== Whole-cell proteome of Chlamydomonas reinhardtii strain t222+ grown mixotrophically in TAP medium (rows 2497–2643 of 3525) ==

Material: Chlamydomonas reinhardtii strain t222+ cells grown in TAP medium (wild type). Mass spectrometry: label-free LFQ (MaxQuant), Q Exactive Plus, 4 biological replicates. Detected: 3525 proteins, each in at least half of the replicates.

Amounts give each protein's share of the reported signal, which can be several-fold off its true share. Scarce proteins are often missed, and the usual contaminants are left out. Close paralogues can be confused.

Symbol	Description	Share (ppm)	Seen in
CHLRE_16g693203v5	(1 of 1) KOG0061//KOG0065 - Transporter, ABC superfamily (Breast cancer resistance protein) // Pleiotropic drug resistance proteins (PDR1-15), ABC superfamily	14	4/4
CHLRE_04g215600v5	(1 of 1) PTHR32183:SF6 - THIOCYANATE METHYLTRANSFERASE 1-RELATED	14	4/4
CNX1G	Molybdenum cofactor biosynthesis protein___(1 of 2) 2.7.7.75 - Molybdopterin adenylyltransferase	14	4/4
FAP173	Flagellar Associated Protein 173___(1 of 1) PTHR10264//PTHR10264:SF84 - BAND 7 PROTEIN-RELATED // HYPERSENSITIVE-INDUCED RESPONSE PROTEIN 2	14	4/4
VTI2	Intra-Golgi Qb-SNARE, Gos1/Gos28-family (Qb.II)___(1 of 1) K08495 - golgi SNAP receptor complex member 1 (GOSR1, GOS1)	14	4/4
CHLRE_08g383650v5	(1 of 1) K14304 - nuclear pore complex protein Nup85 (NUP85)	13	4/4
CHLRE_10g425700v5	(1 of 1) K14301 - nuclear pore complex protein Nup107 (NUP107, NUP84)	13	4/4
CHLRE_07g313450v5	//unknown protein//	13	4/4
CHLRE_06g274500v5	(1 of 1) K14396 - polyadenylate-binding protein 2 (PABPN1, PABP2)	13	4/4
NOP14	Nucleolar protein___(1 of 1) K14766 - nucleolar protein 14 (NOP14, UTP2)	13	4/4
SOUL5	Uncharacterized protein	13	4/4
CHLRE_17g725301v5	(1 of 3) PTHR23003 - RNA RECOGNITION MOTIF RRM DOMAIN CONTAINING PROTEIN	13	4/4
CHLRE_06g263950v5	(1 of 1) 3.6.3.9 - Sodium/potassium-exchanging ATPase / Sodium/potassium-transporting ATPase	13	4/4
PF20	WD-repeat protein of flagellum central pair___(1 of 1) PTHR14604:SF3 - SPERM-ASSOCIATED ANTIGEN 16 PROTEIN	13	4/4
CHLRE_12g519450v5	(1 of 1) PTHR10219//PTHR10219:SF36 - GLYCOLIPID TRANSFER PROTEIN-RELATED // SUBFAMILY NOT NAMED	13	4/4
CHLRE_16g694202v5	(1 of 39) PTHR12298 - PCDC2 PROGRAMMED CELL DEATH PROTEIN 2 -RELATED	13	4/4
CHLRE_01g061442v5	(1 of 1) K03872 - transcription elongation factor B, polypeptide 1 (TCEB1)	13	3/4
TPP1	Chloroplast thylakoid processing peptidase___(1 of 1) K03100 - signal peptidase I (lepB)	13	4/4
VPS5B	Subunit of Retromer complex___(1 of 2) K17917 - sorting nexin-1/2 (SNX1_2)	13	4/4
CHLRE_16g680944v5	(1 of 1) K14539 - large subunit GTPase 1 (LSG1)	13	4/4
SYP2	Endosomal Qa-SNARE protein, Syntaxin7/Syx7/Pep12/Syp2-family (Qa.III.b)___(1 of 1) PTHR19957:SF38 - T-SNARE DOMAIN-CONTAINING PROTEIN 1	13	4/4
CHLRE_16g655050v5	//unknown protein//	13	4/4
CHLRE_01g017600v5	Putative quinoprotein___(1 of 11) PF13360 - PQQ-like domain (PQQ_2)	13	4/4
PBG1	20S proteasome beta subunit, type 4___(1 of 1) K02736 - 20S proteasome subunit beta 7 (PSMB4)	13	4/4
CHLRE_09g404400v5	Sin3 complex component___(1 of 1) K14324 - histone deacetylase complex subunit SAP18 (SAP18)	13	4/4
CHLRE_02g095071v5	(1 of 2) K01148 - poly(A)-specific ribonuclease (PARN)	13	4/4
SSA10	cilia-sensing, structure and/or assembly___(1 of 1) PTHR10157//PTHR10157:SF27 - DOPAMINE BETA HYDROXYLASE RELATED // SUBFAMILY NOT NAMED	13	4/4
CHLRE_07g313302v5	(1 of 1) K03027 - DNA-directed RNA polymerases I and III subunit RPAC1 (RPC40, POLR1C)	13	4/4
CHLRE_16g695450v5	RRM domain-containing protein	13	4/4
SQS1	Squalene synthase___(1 of 1) 2.5.1.21 - Squalene synthase / Squalene synthetase	13	4/4
CHLRE_13g568750v5	(1 of 1) K18667 - activating signal cointegrator complex subunit 2 (ASCC2)	13	4/4
FAP97	Flagellar Associated Protein 97___(1 of 2) PF13879 - KIAA1430 homologue (KIAA1430)	13	4/4
CHLRE_02g112650v5	//unknown protein//	13	4/4
CHLRE_05g243451v5	(1 of 2) K06287 - septum formation protein (maf)	13	4/4
CGLD38	Conserved in the Green Lineage and Diatoms___(1 of 1) PF14234 - Domain of unknown function (DUF4336) (DUF4336)	13	4/4
CHLRE_10g439350v5	(1 of 2) PTHR17130//PTHR17130:SF24 - MITOCHONDRIAL OUTER MEMBRANE PROTEIN 25 // GAN	13	4/4
CHLRE_03g146507v5	Serine palmitoyltransferase___(1 of 1) PTHR13693//PTHR13693:SF2 - CLASS II AMINOTRANSFERASE/8-AMINO-7-OXONONANOATE SYNTHASE // SERINE PALMITOYLTRANSFERASE 1	13	4/4
BIO2	Biotin synthase___(1 of 1) K01012 - biotin synthase (bioB)	13	3/4
CHLRE_12g512550v5	(1 of 1) K15448 - multifunctional methyltransferase subunit TRM112 (TRM112, TRMT112)	13	3/4
CHLRE_07g331750v5	(1 of 8) PF12680 - SnoaL-like domain (SnoaL_2)	13	4/4
CHLRE_03g163700v5	//unknown protein//	13	4/4
CHLRE_06g290350v5	//unknown protein//	13	4/4
HYDA1	Iron hydrogenase___(1 of 2) 1.12.7.2 - Ferredoxin hydrogenase / Uptake hydrogenase	13	4/4
CHLRE_01g070202v5	//unknown protein//	13	4/4
CHLRE_09g393350v5	(1 of 4) PF04232 - Stage V sporulation protein S (SpoVS) (SpoVS)	13	4/4
FAP254	Ankyrin Repeat Flagellar Associated Protein 254___(1 of 34) PTHR24198 - ANKYRIN REPEAT AND PROTEIN KINASE DOMAIN-CONTAINING PROTEIN	13	4/4
MME3	NADP malic enzyme___(1 of 5) 1.1.1.40	13	4/4
UBC9	Ubiquitin-conjugating enzyme E2___(1 of 2) K06689 - ubiquitin-conjugating enzyme E2 D/E (UBE2D_E, UBC4, UBC5)	13	2/4
CGL54	Conserved in the Green Lineage___(1 of 1) PTHR34041//PTHR34041:SF3 - FAMILY NOT NAMED // PHOTOSYSTEM II D1 PRECURSOR PROCESSING PROTEIN PSB27-H2, CHLOROPLASTIC	13	4/4
CGLD14	Conserved in the Green Lineage and Diatoms___(1 of 1) PTHR31407//PTHR31407:SF17 - FAMILY NOT NAMED // PSBP DOMAIN-CONTAINING PROTEIN 3, CHLOROPLASTIC	13	4/4
CGL34	Conserved in the Green Lineage___(1 of 4) PF11891 - Domain of unknown function (DUF3411) (DUF3411)	13	4/4
FAP270	Flagellar Associated Protein 270___(1 of 3) PTHR24193//PTHR24193:SF87 - ANKYRIN REPEAT PROTEIN // SUBFAMILY NOT NAMED	13	4/4
CHLRE_08g379800v5	(1 of 4) PF00207 - Alpha-2-macroglobulin family (A2M)	13	4/4
CHLRE_10g452200v5	//unknown protein//	13	4/4
CHLRE_07g319950v5	//unknown protein//	13	4/4
CGL65	Conserved in the Green Lineage___(1 of 1) PF02576 - Putative ribosome maturation factor RimP (DUF150)	13	4/4
CHLRE_03g186150v5	(1 of 1) PTHR12499 - OPTIC ATROPHY 3 PROTEIN OPA3	13	4/4
CHLRE_10g425675v5	Nuclear pore complex protein	13	4/4
AMX3	Copper amine oxidase, amiloride-sensitive___(1 of 1) 1.4.3.22 - Diamine oxidase / SSAO	13	4/4
ISA2	Isoamylase-type starch debranching enzyme___(1 of 1) PTHR10357//PTHR10357:SF115 - ALPHA-AMYLASE // ISOAMYLASE 2, CHLOROPLASTIC	13	4/4
TEH5	Thioesterase-like protein___(1 of 1) KOG3328 - HGG motif-containing thioesterase	13	4/4
CHLRE_17g702250v5	Transient receptor potential ion channel protein___(1 of 1) KOG3676 - Ca2+-permeable cation channel OSM-9 and related channels (OTRPC family)	13	4/4
CGL25	Hydroxyproline O-arabinosyl transferase 1___(1 of 16) PF14295 - PAN domain (PAN_4)	12	4/4
CHLRE_09g391171v5	Glutamine amidotransferase type-2 domain-containing protein	12	4/4
CHLRE_03g204950v5	SAP domain-containing protein	12	4/4
CHLRE_12g522000v5	//unknown protein//	12	4/4
CHLRE_03g162150v5	//unknown protein//	12	4/4
HEL29	DEAD/DEAH box helicase___(1 of 5) K12823 - ATP-dependent RNA helicase DDX5/DBP2 (DDX5, DBP2)	12	4/4
Cre01.g066552.t1.1	(1 of 6) 3.5.1.52 - Peptide-N(4)-(N-acetyl-beta-glucosaminyl)asparagine amidase / N-oligosaccharide glycopeptidase	12	4/4
CHLRE_06g256300v5	Phosphoprotein phosphatase 2C-related___(1 of 7) PTHR12320 - PROTEIN PHOSPHATASE 2C	12	4/4
CHLRE_09g416700v5	Related to rhamnosyl methyltransferase___(1 of 7) PF13578	12	4/4
CFAP126	Protein Flattop homolog	12	4/4
HYDIN	Hydrocephalus 3-Like Protein Hydin___(1 of 1) K17570 - hydrocephalus-inducing protein (HYDIN)	12	4/4
UBC21	E2 Ubiquitin conjugating enzyme___(1 of 1) PF00179//PF10408 - Ubiquitin-conjugating enzyme (UQ_con) // Ubiquitin elongating factor core (Ufd2P_core)	12	4/4
CHLRE_05g232752v5	(1 of 1) PF08695 - Cytochrome oxidase complex assembly protein 1 (Coa1)	12	4/4
PFH16	Prolyl 4-hydroxylase 16___(1 of 5) PTHR10869//PTHR10869:SF55 - PROLYL 4-HYDROXYLASE ALPHA SUBUNIT // OXOGLUTARATE/IRON-DEPENDENT OXYGENASE	12	3/4
MKP4	Dual-specificity protein phosphatase___(1 of 3) K14165 - atypical dual specificity phosphatase	12	3/4
TRX22	Putative thioredoxin-like protein___(1 of 1) PTHR15853 - THIOREDOXIN-RELATED	12	4/4
PFD5	Prefoldin alpha subunit___(1 of 1) K04797 - prefoldin alpha subunit (pfdA, PFDN5)	12	4/4
CHLRE_05g244236v5	(1 of 1) K07442 - tRNA (adenine57-N1/adenine58-N1)-methyltransferase	12	4/4
CHLRE_02g112750v5	(1 of 19) PTHR31251:SF1 - SQUAMOSA PROMOTER-BINDING-LIKE PROTEIN 10-RELATED	12	4/4
CHLRE_17g702800v5	//unknown protein//	12	4/4
AKC4	conserved expressed ABC-1 like kinase___(1 of 1) PTHR10566//PTHR10566:SF74 - CHAPERONE-ACTIVITY OF BC1 COMPLEX CABC1 -RELATED // ABC TRANSPORTER-LIKE	12	4/4
SRE3	serine/arginine repetitive matrix protein___(1 of 1) K13171 - serine/arginine repetitive matrix protein 1 (SRRM1, SRM160)	12	4/4
CHLRE_09g408300v5	//unknown protein//	12	4/4
HAD1	Halo-acid dehalogenase-like hydrolase___(1 of 1) PTHR18901//PTHR18901:SF27 - 2-DEOXYGLUCOSE-6-PHOSPHATE PHOSPHATASE 2 // SUBFAMILY NOT NAMED	12	4/4
CHLRE_03g143967v5	//unknown protein//	12	4/4
CHLRE_09g413750v5	Putative aminotransferase___(1 of 1) 2.6.1.48 - 5-aminovalerate transaminase / Delta-aminovalerate transaminase	12	4/4
CHLRE_13g573800v5	(1 of 2) 2.4.2.9//2.7.1.48 - Uracil phosphoribosyltransferase / UMP pyrophosphorylase // Uridine kinase / Uridine monophosphokinase	12	3/4
CHLRE_06g278142v5	(1 of 1) K14441 - ribosomal protein S12 methylthiotransferase	12	4/4
DRC8	Dynein regulatory complex protein 8	12	4/4
HEMA1	Glutamyl-tRNA reductase___(1 of 1) 1.2.1.70 - Glutamyl-tRNA reductase	12	4/4
CHLRE_03g211745v5	(1 of 1) K00666 - fatty-acyl-CoA synthase	12	4/4
CHLRE_12g487700v5	(1 of 546) 2.7.11.1 - Non-specific serine/threonine protein kinase / Threonine-specific protein kinase	12	4/4
CHLRE_14g629300v5	(1 of 2) K11855 - ubiquitin carboxyl-terminal hydrolase 36/42	12	4/4
CHLRE_09g392800v5	//unknown protein//	12	3/4
CHLRE_16g658526v5	(1 of 1) PTHR24220//PTHR24220:SF441 - FAMILY NOT NAMED // PROTEIN TRIGALACTOSYLDIACYLGLYCEROL 3, CHLOROPLASTIC	12	4/4
HYDG1	Hydrogenase assembly factor/biotin synthase___(1 of 1) PTHR22976//PTHR22976:SF2 - BIOTIN SYNTHASE // SUBFAMILY NOT NAMED	12	4/4
CHLRE_16g694208v5	(1 of 3) PF15613 - WSTF, HB1, Itc1p, MBD9 motif 2 (WHIM2)	12	4/4
TRX25	Thioredoxin M4, chloroplastic___(1 of 2) PTHR10438:SF255 - THIOREDOXIN M4, CHLOROPLASTIC	12	4/4
HPAT4	Hydroxyproline O-arabinosyl transferase 4	12	4/4
CHLRE_16g662902v5	(1 of 1) K03754 - translation initiation factor eIF-2B subunit beta (EIF2B2)	12	4/4
CSD2	Cysteine desulfurase___(1 of 1) PTHR11601//PTHR11601:SF20 - CYSTEINE DESULFURYLASE // SELENOCYSTEINE LYASE	12	4/4
CHLRE_16g659900v5	//unknown protein//	12	4/4
PLAP3	Plastid lipid associated protein___(1 of 16) PF04755 - PAP_fibrillin (PAP_fibrillin)	12	4/4
MAP1D	Methionine aminopeptidase___(1 of 1) PTHR10804:SF82 - METHIONINE AMINOPEPTIDASE 1D, MITOCHONDRIAL	12	4/4
NOP52	RRP1-like protein___(1 of 1) K14849 - ribosomal RNA-processing protein 1 (RRP1)	12	4/4
RPB3	DNA-directed RNA polymerase II, 36 kDa polypeptide___(1 of 1) K03011 - DNA-directed RNA polymerase II subunit RPB3 (RPB3, POLR2C)	12	4/4
CHLRE_02g086300v5	//unknown protein//	12	3/4
CHLRE_03g191850v5	Short-chain dehydrogenase/reductase___(1 of 1) 1.1.1.184//1.1.1.300	12	3/4
VPS29	Subunit of Retromer complex___(1 of 1) K18467 - vacuolar protein sorting-associated protein 29 (VPS29)	12	4/4
CHLRE_10g450850v5	(1 of 1) PF00168//PF16016 - C2 domain (C2) // Domain of unknown function (DUF4782) (DUF4782)	12	4/4
CHLRE_10g443650v5	(1 of 1) K15627 - tether containing UBX domain for GLUT4 (ASPSCR1, ASPL)	12	4/4
CHLRE_13g586200v5	Uncharacterized protein	12	4/4
CHLRE_03g194150v5	(1 of 1) PTHR21686:SF12 - DEOXYNUCLEOTIDYLTRANSFERASE TERMINAL-INTERACTING PROTEIN 2	12	4/4
CHLRE_02g090600v5	(1 of 1) PTHR22652:SF0 - NUCLEOPORIN NUP43	12	4/4
CHLRE_07g353700v5	//unknown protein//	12	4/4
CHLRE_17g735350v5	Uncharacterized protein	12	4/4
CHLRE_03g174750v5	Uncharacterized protein	12	4/4
CHLRE_16g682350v5	(1 of 1) PTHR11685:SF154 - E3 UBIQUITIN-PROTEIN LIGASE ARI5-RELATED	12	3/4
CHLRE_01g024950v5	(1 of 1) PTHR12444:SF0 - PROTEIN EFR3 HOMOLOG CMP44E	11	4/4
CHLRE_07g340900v5	(1 of 1) PTHR31223:SF11 - LOG FAMILY PROTEIN YJL055W	11	4/4
CHLRE_03g210513v5	(1 of 2) K05894 - 12-oxophytodienoic acid reductase (OPR)	11	4/4
NCL19	OctotricoPeptide Repeat Protein___(1 of 30) PF08373 - RAP domain (RAP)	11	4/4
PSBP2	PsbP-like protein of thylakoid lumen___(1 of 1) PTHR31407//PTHR31407:SF3 - FAMILY NOT NAMED // PSBP DOMAIN-CONTAINING PROTEIN 2, CHLOROPLASTIC	11	4/4
CHLRE_10g430450v5	(1 of 1) 3.5.1.10 - Formyltetrahydrofolate deformylase / Formyltetrahydrofolate hydrolase	11	4/4
CHLRE_01g030550v5	UBA domain-containing protein	11	4/4
PRP6	Splicing factor, component of the U4/U6-U5 snRNP complex___(1 of 1) PTHR11246//PTHR11246:SF1 - PRE-MRNA SPLICING FACTOR // PRE-MRNA-PROCESSING FACTOR 6	11	4/4
AP4B4	Beta4-Adaptin___(1 of 1) KOG1061 - Vesicle coat complex AP-1/AP-2/AP-4, beta subunit	11	4/4
CHLRE_10g444500v5	(1 of 7) 2.8.1.1 - Thiosulfate sulfurtransferase / Thiosulfate thiotransferase	11	3/4
FAP180	Flagellar Associated Protein 180___(1 of 2) K00942 - guanylate kinase (E2.7.4.8, gmk)	11	4/4
CAH7	Carbonic anhydrase___(1 of 2) PTHR11002:SF13 - BETA CARBONIC ANHYDRASE 1	11	3/4
CHLRE_06g307750v5	//unknown protein//	11	3/4
CHLRE_16g658450v5	(1 of 1) K03977 - GTP-binding protein (engA)	11	4/4
CHLRE_13g604150v5	(1 of 1) KOG0057 - Mitochondrial Fe/S cluster exporter, ABC superfamily	11	4/4
GRX4	Glutaredoxin, CGFS type___(1 of 1) PTHR10293//PTHR10293:SF40 - GLUTAREDOXIN-RELATED PROTEIN // GLUTAREDOXIN-3	11	4/4
CLV3	Voltage-gated chloride channel___(1 of 2) PTHR11689:SF92 - H(+)/CL(-) EXCHANGE TRANSPORTER 7	11	4/4
CHLRE_07g353230v5	ADP-ribosylhydrolase ARH3	11	4/4
DLT4	Dynein Light Chain___(1 of 4) PTHR21255 - T-COMPLEX-ASSOCIATED-TESTIS-EXPRESSED 1/ DYNEIN LIGHT CHAIN	11	4/4
HEL63	DEAD/DEAH box helicase___(1 of 1) K12811 - ATP-dependent RNA helicase DDX46/PRP5 (DDX46, PRP5)	11	4/4
APT1	Acid phosphatase___(1 of 1) K01078 - acid phosphatase (E3.1.3.2)	11	4/4
CDD1	Cytidine deaminase___(1 of 1) 3.5.4.5 - Cytidine deaminase / Cytosine nucleoside deaminase	11	4/4
CHLRE_03g168150v5	(1 of 3) PTHR23257//PTHR23257:SF490 - SERINE-THREONINE PROTEIN KINASE // DUAL SPECIFICITY PROTEIN KINASE SHKE	11	4/4
CHLRE_03g182900v5	Uncharacterized protein	11	4/4
CEP5	Cysteine endopeptidase___(1 of 1) PTHR12411:SF372 - PROTEIN TAG-329	11	3/4
SHD1	SH2-domain protein	11	4/4
CHLRE_17g734150v5	(1 of 1) K17607 - type 2A phosphatase activator TIP41 (TIPRL, TIP41)	11	3/4